**Protein AAR2 homolog (F10B5.2), Caenorhabditis elegans**

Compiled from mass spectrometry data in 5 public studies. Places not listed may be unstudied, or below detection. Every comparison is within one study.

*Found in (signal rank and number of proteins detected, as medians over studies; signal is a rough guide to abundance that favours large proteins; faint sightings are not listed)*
  L4 larva	#1900 of 6000 (1 study)
  whole animal	#2700 of 5500 (2 studies, 2200 to 3100)
  young adult	#3300 of 5400 (1 study)
  whole organism	#3600 of 5300 (1 study)

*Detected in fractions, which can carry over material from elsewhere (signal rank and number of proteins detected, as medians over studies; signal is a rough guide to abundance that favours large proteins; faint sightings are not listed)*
  L4 larva, mitochondria	#1700 of 5900 (1 study)